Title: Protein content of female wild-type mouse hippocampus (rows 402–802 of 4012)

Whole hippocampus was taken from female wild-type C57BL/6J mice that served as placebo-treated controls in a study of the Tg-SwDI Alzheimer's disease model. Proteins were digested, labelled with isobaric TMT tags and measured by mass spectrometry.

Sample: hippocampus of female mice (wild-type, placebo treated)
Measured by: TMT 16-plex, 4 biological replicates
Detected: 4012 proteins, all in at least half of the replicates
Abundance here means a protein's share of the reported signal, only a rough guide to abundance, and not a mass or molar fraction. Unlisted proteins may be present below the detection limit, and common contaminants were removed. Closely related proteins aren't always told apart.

Solute carrier family 2, facilitated glucose transporter member 3 (Slc2a3): 0.058%; Adaptin ear-binding coat-associated protein 1 (Necap1): 0.058%; Cytochrome c oxidase subunit 6B1 (Cox6b1): 0.058%; Active breakpoint cluster region-related protein (Abr): 0.058%; Adenylyl cyclase-associated protein 2 (Cap2): 0.057%; Small ribosomal subunit protein eS4 (Rps4x): 0.057%; Enoyl-CoA hydratase, mitochondrial (Echs1): 0.057%; Proteasome subunit alpha type-7 (Psma7): 0.057%; Translationally-controlled tumor protein (Tpt1): 0.057%; AP-3 complex subunit delta-1 (Ap3d1): 0.057%; Phosphatidylinositol 4-phosphate 5-kinase type-1 gamma (Pip5k1c): 0.056%; Microtubule-actin cross-linking factor 1, isoforms 1/2/3/4 (Macf1): 0.056%; Adenylate kinase isoenzyme 1 (Ak1): 0.056%; Vesicular glutamate transporter 1 (Slc17a7): 0.056%; GTP-binding nuclear protein Ran (Ran): 0.056%; AP2-associated protein kinase 1 (Aak1): 0.056%.
Nucleoside diphosphate kinase B (Nme2): 0.056%; Inorganic pyrophosphatase (Ppa1): 0.055%; Aspartate--tRNA ligase, cytoplasmic (Dars1): 0.055%; NADH dehydrogenase [ubiquinone] 1 beta subcomplex subunit 10 (Ndufb10): 0.055%; Coronin-2B (Coro2b): 0.055%; Cytoplasmic FMR1-interacting protein 1 (Cyfip1): 0.055%; Protein NipSnap homolog 1 (Nipsnap1): 0.054%; Myosin-9 (Myh9): 0.054%; Thy-1 membrane glycoprotein (Thy1): 0.054%; Cell cycle exit and neuronal differentiation protein 1 (Cend1): 0.054%; Protein kinase C alpha type (Prkca): 0.054%; Phosphofurin acidic cluster sorting protein 1 (Pacs1): 0.054%; Cytochrome b-c1 complex subunit 9 (Uqcr10): 0.054%; Limbic system-associated membrane protein (Lsamp): 0.053%; Cytochrome c1, heme protein, mitochondrial (Cyc1): 0.053%; Neuronal membrane glycoprotein M6-b (Gpm6b): 0.053%.
Glycerol-3-phosphate dehydrogenase 1-like protein (Gpd1l): 0.053%; 2-iminobutanoate/2-iminopropanoate deaminase (Rida): 0.053%; Astrocytic phosphoprotein PEA-15 (Pea15): 0.053%; Large ribosomal subunit protein eL6 (Rpl6): 0.053%; Nucleophosmin (Npm1): 0.052%; Beta-synuclein (Sncb): 0.052%; UTP--glucose-1-phosphate uridylyltransferase (Ugp2): 0.052%; Complement component 1 Q subcomponent-binding protein, mitochondrial (C1qbp): 0.052%; Isoleucine--tRNA ligase, mitochondrial (Iars2): 0.052%; NADP-dependent malic enzyme (Me1): 0.052%; Mitochondrial carrier homolog 2 (Mtch2): 0.052%; D-3-phosphoglycerate dehydrogenase (Phgdh): 0.052%; Long-chain-fatty-acid--CoA ligase ACSBG1 (Acsbg1): 0.052%; Dynamin-3 (Dnm3): 0.051%; AP-1 complex subunit gamma-1 (Ap1g1): 0.051%; Transcriptional activator protein Pur-alpha (Pura): 0.051%.
Cathepsin D (Ctsd): 0.051%; Profilin-2 (Pfn2): 0.051%; Serine hydrolase BPHL (Bphl): 0.051%; Serine/threonine-protein phosphatase 2B catalytic subunit beta isoform (Ppp3cb): 0.05%; Guanine nucleotide-binding protein G(z) subunit alpha (Gnaz): 0.05%; Prolyl endopeptidase (Prep): 0.05%; Small ribosomal subunit protein uS3 (Rps3): 0.05%; Spectrin beta chain, erythrocytic (Sptb): 0.05%; 5'-nucleotidase domain-containing protein 3 (Nt5dc3): 0.05%; C-terminal-binding protein 1 (Ctbp1): 0.05%; Acyl-CoA-binding protein (Dbi): 0.05%; Guanine nucleotide-binding protein G(i) subunit alpha-2 (Gnai2): 0.05%; 26S proteasome non-ATPase regulatory subunit 11 (Psmd11): 0.05%; Myotubularin-related protein 5 (Sbf1): 0.049%; Phytanoyl-CoA hydroxylase-interacting protein-like (Phyhipl): 0.049%; Aldo-keto reductase family 1 member A1 (Akr1a1): 0.049%.
Clathrin light chain A (Clta): 0.049%; 14-3-3 protein beta/alpha (Ywhab): 0.049%; Protein phosphatase 1E (Ppm1e): 0.049%; Neurocan core protein (Ncan): 0.049%; Cytochrome c oxidase subunit 6C (Cox6c): 0.049%; Tyrosine--tRNA ligase, cytoplasmic (Yars1): 0.049%; Argininosuccinate synthase (Ass1): 0.049%; Hyaluronan and proteoglycan link protein 1 (Hapln1): 0.049%; Phospholipid-transporting ATPase IA (Atp8a1): 0.049%; Aldo-keto reductase family 1 member B1 (Akr1b1): 0.049%; Probable ATP-dependent RNA helicase DDX5 (Ddx5): 0.049%; Histone H1.0 (H1-0): 0.049%; Prolow-density lipoprotein receptor-related protein 1 (Lrp1): 0.049%; Catenin alpha-2 (Ctnna2): 0.049%; Calcium/calmodulin-dependent protein kinase type II subunit gamma (Camk2g): 0.049%; Disks large homolog 3 (Dlg3): 0.048%.
3'(2'),5'-bisphosphate nucleotidase 1 (Bpnt1): 0.048%; Tropomyosin alpha-3 chain (Tpm3): 0.048%; Glycine--tRNA ligase (Gars1): 0.048%; Alpha-actinin-4 (Actn4): 0.048%; Src substrate cortactin (Cttn): 0.048%; Asparagine--tRNA ligase, cytoplasmic (Nars1): 0.048%; Platelet-activating factor acetylhydrolase IB subunit alpha2 (Pafah1b2): 0.048%; NADH dehydrogenase [ubiquinone] flavoprotein 2, mitochondrial (Ndufv2): 0.048%; Inositol-trisphosphate 3-kinase A (Itpka): 0.048%; Peptidyl-prolyl cis-trans isomerase B (Ppib): 0.047%; Flotillin-1 (Flot1): 0.047%; Small ribosomal subunit protein RACK1 (Rack1): 0.047%; S-adenosylhomocysteine hydrolase-like protein 1 (Ahcyl1): 0.047%; Reticulon-3 (Rtn3): 0.047%; Propionyl-CoA carboxylase alpha chain, mitochondrial (Pcca): 0.047%; Cell division control protein 42 homolog (Cdc42): 0.047%.
Proteasome subunit beta type-1 (Psmb1): 0.047%; Peripheral plasma membrane protein CASK (Cask): 0.047%; Ankyrin repeat and sterile alpha motif domain-containing protein 1B (Anks1b): 0.047%; Cyclin-dependent kinase 5 (Cdk5): 0.047%; Cytosolic non-specific dipeptidase (Cndp2): 0.046%; High mobility group protein B1 (Hmgb1): 0.046%; Syntaxin-binding protein 5-like (Stxbp5l): 0.046%; Serine/threonine-protein kinase DCLK1 (Dclk1): 0.046%; ATP synthase F(0) complex subunit e, mitochondrial (Atp5me): 0.046%; RasGAP-activating-like protein 1 (Rasal1): 0.046%; Gephyrin (Gphn): 0.046%; LanC-like protein 2 (Lancl2): 0.046%; NAD(P)H-hydrate epimerase (Naxe): 0.046%; Homer protein homolog 1 (Homer1): 0.046%; UDP-N-acetylglucosamine--peptide N-acetylglucosaminyltransferase 110 kDa subunit (Ogt): 0.045%; Acylglycerol kinase, mitochondrial (Agk): 0.045%.
Protein RUFY3 (Rufy3): 0.045%; Cytoskeleton-associated protein 5 (Ckap5): 0.045%; Cytoplasmic aconitate hydratase (Aco1): 0.045%; Heterogeneous nuclear ribonucleoprotein L (Hnrnpl): 0.045%; Glutathione S-transferase A4 (Gsta4): 0.045%; Proteasome subunit beta type-5 (Psmb5): 0.045%; Rabphilin-3A (Rph3a): 0.045%; Heterogeneous nuclear ribonucleoprotein A/B (Hnrnpab): 0.045%; Paralemmin-1 (Palm): 0.045%; N(G),N(G)-dimethylarginine dimethylaminohydrolase 1 (Ddah1): 0.045%; Carboxypeptidase E (Cpe): 0.045%; Tripartite motif-containing protein 2 (Trim2): 0.044%; SH3-containing GRB2-like protein 3-interacting protein 1 (Sgip1): 0.044%; ATP synthase F(0) complex subunit f, mitochondrial (Atp5mf): 0.044%; Calcium-binding protein 39 (Cab39): 0.044%; Protein disulfide-isomerase (P4hb): 0.044%.
Alanine--tRNA ligase, cytoplasmic (Aars1): 0.044%; Complexin-2 (Cplx2): 0.043%; NADH dehydrogenase [ubiquinone] 1 alpha subcomplex subunit 13 (Ndufa13): 0.043%; Importin-5 (Ipo5): 0.043%; Prelamin-A/C (Lmna): 0.043%; Myosin regulatory light chain 12B (Myl12b): 0.043%; Large ribosomal subunit protein uL10 (Rplp0): 0.043%; Rap guanine nucleotide exchange factor 2 (Rapgef2): 0.043%; Noelin (Olfm1): 0.043%; PHD finger protein 24 (Phf24): 0.043%; Acyl carrier protein, mitochondrial (Ndufab1): 0.043%; Electron transfer flavoprotein subunit beta (Etfb): 0.043%; Cell adhesion molecule 2 (Cadm2): 0.043%; Lon protease homolog, mitochondrial (Lonp1): 0.043%; Sodium/calcium exchanger 1 (Slc8a1): 0.043%; Cytoplasmic dynein 1 light intermediate chain 1 (Dync1li1): 0.042%.
Sodium/potassium-transporting ATPase subunit beta-2 (Atp1b2): 0.042%; Small ribosomal subunit protein uS2 (Rpsa): 0.042%; NADH dehydrogenase [ubiquinone] 1 alpha subcomplex subunit 12 (Ndufa12): 0.042%; Small ribosomal subunit protein eS1 (Rps3a): 0.042%; CYFIP-related Rac1 interactor B (Cyrib): 0.042%; Voltage-dependent calcium channel subunit alpha-2/delta-1 (Cacna2d1): 0.042%; Serine--tRNA ligase, cytoplasmic (Sars1): 0.042%; 26S proteasome non-ATPase regulatory subunit 2 (Psmd2): 0.042%; Myelin expression factor 2 (Myef2): 0.042%; Protein phosphatase 1 regulatory subunit 7 (Ppp1r7): 0.041%; D-dopachrome decarboxylase (Ddt): 0.041%; MAGUK p55 subfamily member 2 (Mpp2): 0.041%; Serine/threonine-protein phosphatase 2A activator (Ptpa): 0.041%; ATPase GET3 (Get3): 0.041%; Unconventional myosin-VI (Myo6): 0.041%; Hsc70-interacting protein (St13): 0.041%.
Unconventional myosin-XVIIIa (Myo18a): 0.041%; Glia maturation factor beta (Gmfb): 0.041%; Clathrin light chain B (Cltb): 0.041%; COP9 signalosome complex subunit 1 (Gps1): 0.041%; Phosphatidylinositol transfer protein alpha isoform (Pitpna): 0.041%; 3-ketoacyl-CoA thiolase, mitochondrial (Acaa2): 0.041%; ATP-dependent RNA helicase DDX1 (Ddx1): 0.041%; Leucine-rich glioma-inactivated protein 1 (Lgi1): 0.04%; Hypoxia up-regulated protein 1 (Hyou1): 0.04%; Syndetin (Vps50): 0.04%; 26S proteasome regulatory subunit 4 (Psmc1): 0.04%; Cullin-3 (Cul3): 0.04%; Sodium- and chloride-dependent GABA transporter 1 (Slc6a1): 0.04%; Heterogeneous nuclear ribonucleoprotein Q (Syncrip): 0.04%; Programmed cell death 6-interacting protein (Pdcd6ip): 0.04%; Glyoxalase domain-containing protein 4 (Glod4): 0.04%.
Transmembrane emp24 domain-containing protein 10 (Tmed10): 0.04%; Activator of 90 kDa heat shock protein ATPase homolog 1 (Ahsa1): 0.04%; Thioredoxin (Txn): 0.04%; Leukotriene A-4 hydrolase (Lta4h): 0.04%; Small ribosomal subunit protein eS19 (Rps19): 0.04%; Secernin-1 (Scrn1): 0.04%; Peptidyl-prolyl cis-trans isomerase FKBP1A (Fkbp1a): 0.04%; EF-hand domain-containing protein D2 (Efhd2): 0.04%; 26S proteasome regulatory subunit 6A (Psmc3): 0.04%; ATP synthase F(0) complex subunit g, mitochondrial (Atp5mg): 0.039%; COP9 signalosome complex subunit 5 (Cops5): 0.039%; ADP-ribosylation factor 5 (Arf5): 0.039%; Ras-related protein Rab-3C (Rab3c): 0.039%; Pyruvate dehydrogenase protein X component, mitochondrial (Pdhx): 0.039%; Heterogeneous nuclear ribonucleoproteins C1/C2 (Hnrnpc): 0.039%; Cell adhesion molecule 3 (Cadm3): 0.039%.
Kinesin-like protein KIF21A (Kif21a): 0.039%; Gamma-adducin (Add3): 0.039%; Neuronal growth regulator 1 (Negr1): 0.039%; Rho guanine nucleotide exchange factor 2 (Arhgef2): 0.039%; Heterogeneous nuclear ribonucleoprotein D0 (Hnrnpd): 0.039%; EH domain-containing protein 3 (Ehd3): 0.039%; Hypoxanthine-guanine phosphoribosyltransferase (Hprt1): 0.039%; Calpain-2 catalytic subunit (Capn2): 0.039%; Haloacid dehalogenase-like hydrolase domain-containing protein 2 (Hdhd2): 0.038%; Apolipoprotein E (Apoe): 0.038%; Ubiquitin carboxyl-terminal hydrolase 9X (Usp9x): 0.038%; Macrophage migration inhibitory factor (Mif): 0.038%; Tyrosine-protein phosphatase non-receptor type substrate 1 (Sirpa): 0.038%; Adenosine kinase (Adk): 0.038%; Histone H2A type 2-C (H2ac20): 0.038%; Sideroflexin-5 (Sfxn5): 0.038%.
Electron transfer flavoprotein subunit alpha, mitochondrial (Etfa): 0.038%; V-type proton ATPase subunit F (Atp6v1f): 0.038%; Septin-6 (Septin6): 0.038%; Obg-like ATPase 1 (Ola1): 0.038%; Aminopeptidase B (Rnpep): 0.038%; Proteasome subunit beta type-2 (Psmb2): 0.038%; NADH dehydrogenase [ubiquinone] iron-sulfur protein 6, mitochondrial (Ndufs6): 0.038%; Glucose-6-phosphate 1-dehydrogenase X (G6pdx): 0.038%; COP9 signalosome complex subunit 4 (Cops4): 0.038%; Septin-2 (Septin2): 0.038%; Cell adhesion molecule 1 (Cadm1): 0.038%; Cysteine and glycine-rich protein 1 (Csrp1): 0.038%; Rho-related GTP-binding protein RhoB (Rhob): 0.037%; NADH-cytochrome b5 reductase 3 (Cyb5r3): 0.037%; Mannose-6-phosphate isomerase (Mpi): 0.037%; Tryptophan--tRNA ligase, cytoplasmic (Wars1): 0.037%.
Elongation factor 1-beta (Eef1b): 0.037%; Spliceosome RNA helicase Ddx39b (Ddx39b): 0.037%; Neurofilament heavy polypeptide (Nefh): 0.037%; CD81 antigen (Cd81): 0.037%; NADH dehydrogenase [ubiquinone] 1 alpha subcomplex subunit 8 (Ndufa8): 0.036%; Ornithine aminotransferase, mitochondrial (Oat): 0.036%; Alpha-1,3/1,6-mannosyltransferase ALG2 (Alg2): 0.036%; Versican core protein (Vcan): 0.036%; Septin-11 (Septin11): 0.036%; Cytochrome b5 type B (Cyb5b): 0.036%; Synaptosomal-associated protein 47 (Snap47): 0.036%; Ezrin (Ezr): 0.036%; Neurexin-3 (Nrxn3): 0.036%; Proteasome subunit alpha type-5 (Psma5): 0.036%; Tropomyosin alpha-1 chain (Tpm1): 0.036%; Propionyl-CoA carboxylase beta chain, mitochondrial (Pccb): 0.036%.
Sodium-dependent neutral amino acid transporter SLC6A17 (Slc6a17): 0.036%; Disintegrin and metalloproteinase domain-containing protein 22 (Adam22): 0.035%; Adenosine 5'-monophosphoramidase HINT1 (Hint1): 0.035%; Serine/threonine-protein phosphatase 2A 56 kDa regulatory subunit gamma isoform (Ppp2r5c): 0.035%; Septin-9 (Septin9): 0.035%; Proteasome subunit alpha type-6 (Psma6): 0.035%; Tumor protein p63-regulated gene 1-like protein (Tprg1l): 0.035%; Bleomycin hydrolase (Blmh): 0.035%; Ubiquitin carboxyl-terminal hydrolase 14 (Usp14): 0.035%; Sepiapterin reductase (Spr): 0.035%; Growth factor receptor-bound protein 2 (Grb2): 0.035%; Glutathione S-transferase LANCL1 (Lancl1): 0.035%; SH3 and multiple ankyrin repeat domains protein 1 (Shank1): 0.035%; F-box only protein 2 (Fbxo2): 0.035%; Prostaglandin E synthase 3 (Ptges3): 0.035%; ATP-dependent RNA helicase A (Dhx9): 0.035%.
Glyoxylate reductase/hydroxypyruvate reductase (Grhpr): 0.035%; Small ribosomal subunit protein uS5 (Rps2): 0.035%; Sodium-driven chloride bicarbonate exchanger (Slc4a10): 0.035%; Ras-related protein Rab-1B (Rab1b): 0.035%; Rho-associated protein kinase 2 (Rock2): 0.035%; Arf-GAP with GTPase, ANK repeat and PH domain-containing protein 2 (Agap2): 0.035%; CB1 cannabinoid receptor-interacting protein 1 (Cnrip1): 0.035%; Thiosulfate sulfurtransferase (Tst): 0.035%; Large ribosomal subunit protein uL30 (Rpl7): 0.034%; Serine/threonine-protein phosphatase 5 (Ppp5c): 0.034%; Bifunctional glutamate/proline--tRNA ligase (Eprs1): 0.034%; Heat shock-related 70 kDa protein 2 (Hspa2): 0.034%; Bifunctional purine biosynthesis protein ATIC (Atic): 0.034%; NADH dehydrogenase [ubiquinone] iron-sulfur protein 5 (Ndufs5): 0.034%; Inorganic pyrophosphatase 2, mitochondrial (Ppa2): 0.034%; Cullin-2 (Cul2): 0.034%.
Dynein light chain roadblock-type 1 (Dynlrb1): 0.034%; Acidic leucine-rich nuclear phosphoprotein 32 family member A (Anp32a): 0.034%; Stathmin (Stmn1): 0.034%; Vacuolar protein sorting-associated protein 29 (Vps29): 0.033%; Developmentally-regulated GTP-binding protein 2 (Drg2): 0.033%; Cytochrome c oxidase subunit 6A1, mitochondrial (Cox6a1): 0.033%; COP9 signalosome complex subunit 2 (Cops2): 0.033%; Calcium uniporter protein, mitochondrial (Mcu): 0.033%; Actin-related protein 2/3 complex subunit 5 (Arpc5): 0.033%; Dynein light chain 2, cytoplasmic (Dynll2): 0.033%; Flotillin-2 (Flot2): 0.033%; NADH dehydrogenase [ubiquinone] 1 beta subcomplex subunit 7 (Ndufb7): 0.033%; V-type proton ATPase subunit D (Atp6v1d): 0.033%; NADH dehydrogenase [ubiquinone] iron-sulfur protein 7, mitochondrial (Ndufs7): 0.033%; WD repeat-containing protein 47 (Wdr47): 0.033%; Solute carrier family 2, facilitated glucose transporter member 1 (Slc2a1): 0.033%.
26S proteasome non-ATPase regulatory subunit 1 (Psmd1): 0.033%; WD repeat-containing protein 37 (Wdr37): 0.033%; ERC protein 2 (Erc2): 0.033%; Mitochondrial amidoxime reducing component 2 (Mtarc2): 0.032%; ATP-dependent RNA helicase DDX3X (Ddx3x): 0.032%; Purine nucleoside phosphorylase (Pnp): 0.032%; Guanine nucleotide-binding protein G(q) subunit alpha (Gnaq): 0.032%; Synaptoporin (Synpr): 0.032%; Trifunctional enzyme subunit beta, mitochondrial (Hadhb): 0.032%; NADH dehydrogenase [ubiquinone] 1 beta subcomplex subunit 4 (Ndufb4): 0.032%; Acyl-coenzyme A thioesterase 13 (Acot13): 0.032%; Cofilin-2 (Cfl2): 0.032%; Proteasome subunit alpha type-4 (Psma4): 0.032%; Thioredoxin-dependent peroxide reductase, mitochondrial (Prdx3): 0.032%; Arginine--tRNA ligase, cytoplasmic (Rars1): 0.032%; Neurotrimin (Ntm): 0.032%.
Large ribosomal subunit protein uL3 (Rpl3): 0.032%; cGMP-dependent 3',5'-cyclic phosphodiesterase (Pde2a): 0.032%; Actin-related protein 3B (Actr3b): 0.032%; Mitochondrial carrier homolog 1 (Mtch1): 0.032%; NCK-interacting protein with SH3 domain (Nckipsd): 0.032%; SLIT-ROBO Rho GTPase-activating protein 3 (Srgap3): 0.032%; Calmodulin regulator protein PCP4 (Pcp4): 0.032%; Small ribosomal subunit protein eS10 (Rps10): 0.032%; Heterochromatin protein 1-binding protein 3 (Hp1bp3): 0.032%; Small ribosomal subunit protein uS17 (Rps11): 0.032%; NADH dehydrogenase [ubiquinone] 1 beta subcomplex subunit 5, mitochondrial (Ndufb5): 0.031%; CLIP-associating protein 2 (Clasp2): 0.031%; Glutamate receptor ionotropic, NMDA 1 (Grin1): 0.031%; Synaptopodin (Synpo): 0.031%; Glutaredoxin-1 (Glrx): 0.031%; Plexin-A4 (Plxna4): 0.031%.
Tripeptidyl-peptidase 2 (Tpp2): 0.031%; Glutamate decarboxylase 1 (Gad1): 0.031%; Synaptobrevin homolog YKT6 (Ykt6): 0.031%; Glycerol-3-phosphate phosphatase (Pgp): 0.031%; Staphylococcal nuclease domain-containing protein 1 (Snd1): 0.031%; Glycerol kinase (Gk): 0.031%; Biliverdin reductase A (Blvra): 0.031%; Tubulin beta-2A chain (Tubb2a): 0.031%; Guanine nucleotide-binding protein subunit alpha-13 (Gna13): 0.031%; Fatty acid-binding protein 5 (Fabp5): 0.031%; Protein phosphatase methylesterase 1 (Ppme1): 0.031%; Leucine-rich repeat-containing protein 59 (Lrrc59): 0.031%; Lymphocyte antigen 6H (Ly6h): 0.03%; Importin-7 (Ipo7): 0.03%; Neurofibromin (Nf1): 0.03%; TOM1-like protein 2 (Tom1l2): 0.03%.
Alcohol dehydrogenase class-3 (Adh5): 0.03%; Adenosylhomocysteinase (Ahcy): 0.03%; Large ribosomal subunit protein eL8 (Rpl7a): 0.03%; Neural cell adhesion molecule L1 (L1cam): 0.03%; Chronophin (Pdxp): 0.03%; NIF3-like protein 1 (Nif3l1): 0.03%; NADH dehydrogenase [ubiquinone] 1 subunit C2 (Ndufc2): 0.03%; Isoleucine--tRNA ligase, cytoplasmic (Iars1): 0.03%; Voltage-dependent calcium channel subunit alpha-2/delta-3 (Cacna2d3): 0.03%; Methanethiol oxidase (Selenbp1): 0.03%; Ferritin heavy chain (Fth1): 0.03%; Talin-2 (Tln2): 0.03%; ATP synthase F(1) complex subunit epsilon, mitochondrial (Atp5f1e): 0.03%; Fatty acid-binding protein, heart (Fabp3): 0.029%; Gap junction alpha-1 protein (Gja1): 0.029%; Electron transfer flavoprotein-ubiquinone oxidoreductase, mitochondrial (Etfdh): 0.029%.
Peroxiredoxin-like 2A (Prxl2a): 0.029%; Phosphatidylinositol-3-phosphate phosphatase MTMR1 (Mtmr1): 0.029%; Proteasome subunit beta type-3 (Psmb3): 0.029%; Large ribosomal subunit protein uL22 (Rpl17): 0.029%; Bifunctional phosphoribosylaminoimidazole carboxylase/phosphoribosylaminoimidazole succinocarboxamide synthetase (Paics): 0.029%; TAR DNA-binding protein 43 (Tardbp): 0.029%; Leukocyte surface antigen CD47 (Cd47): 0.029%; Thymosin beta-4 (Tmsb4x): 0.029%; Epsin-1 (Epn1): 0.029%; Small nuclear ribonucleoprotein-associated protein B (Snrpb): 0.029%; Coatomer subunit alpha (Copa): 0.029%; 26S proteasome regulatory subunit 8 (Psmc5): 0.028%; 26S proteasome non-ATPase regulatory subunit 3 (Psmd3): 0.028%; G protein-regulated inducer of neurite outgrowth 1 (Gprin1): 0.028%; Large ribosomal subunit protein uL13 (Rpl13a): 0.028%; Long-chain specific acyl-CoA dehydrogenase, mitochondrial (Acadl): 0.028%.
Heterogeneous nuclear ribonucleoprotein M (Hnrnpm): 0.028%; Caskin-1 (Caskin1): 0.028%; Casein kinase II subunit alpha (Csnk2a1): 0.028%; Platelet-activating factor acetylhydrolase IB subunit beta (Pafah1b1): 0.028%; Ras GTPase-activating protein-binding protein 2 (G3bp2): 0.028%; Ras-related protein Rab-10 (Rab10): 0.028%; IQ motif and SEC7 domain-containing protein 1 (Iqsec1): 0.028%; Thimet oligopeptidase (Thop1): 0.028%; DnaJ homolog subfamily C member 5 (Dnajc5): 0.028%; Small ribosomal subunit protein eS8 (Rps8): 0.028%; Acid ceramidase (Asah1): 0.028%; Tyrosine-protein phosphatase non-receptor type 11 (Ptpn11): 0.028%; Guanine nucleotide-binding protein G(i) subunit alpha-1 (Gnai1): 0.028%; Eukaryotic translation initiation factor 4H (Eif4h): 0.028%; Proteasome subunit alpha type-3 (Psma3): 0.028%; Secretory carrier-associated membrane protein 5 (Scamp5): 0.028%.
Probable ATP-dependent RNA helicase DDX17 (Ddx17): 0.028%; Lamin-B2 (Lmnb2): 0.028%; Rab3 GTPase-activating protein non-catalytic subunit (Rab3gap2): 0.028%; Dual specificity calcium/calmodulin-dependent 3',5'-cyclic nucleotide phosphodiesterase 1B (Pde1b): 0.028%; Vacuolar protein sorting-associated protein 51 homolog (Vps51): 0.027%; Medium-chain acyl-CoA ligase ACSF2, mitochondrial (Acsf2): 0.027%; Calcium/calmodulin-dependent protein kinase type II subunit delta (Camk2d): 0.027%; Splicing factor, proline- and glutamine-rich (Sfpq): 0.027%; Protein NDRG1 (Ndrg1): 0.027%; Ras-related protein Rab-35 (Rab35): 0.027%; Protein PALS2 (Pals2): 0.027%; Calretinin (Calb2): 0.027%; SH3 domain-binding glutamic acid-rich-like protein 3 (Sh3bgrl3): 0.027%; Fatty-acid amide hydrolase 1 (Faah): 0.027%; Mitochondrial-processing peptidase subunit alpha (Pmpca): 0.027%; Annexin A7 (Anxa7): 0.027%.
Large ribosomal subunit protein eL13 (Rpl13): 0.027%.